## Dual specificity protein phosphatase 12 (Dusp12) in Rattus norvegicus

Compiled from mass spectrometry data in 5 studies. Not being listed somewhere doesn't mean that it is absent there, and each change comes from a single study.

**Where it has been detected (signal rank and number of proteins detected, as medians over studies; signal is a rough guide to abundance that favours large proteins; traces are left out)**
- spinal cord: rank 2400 of 6200 (3 studies, 2200 to 4200)
- lateral septum: rank 2500 of 3800 (1 study)
- heart: rank 4600 of 6700 (1 study)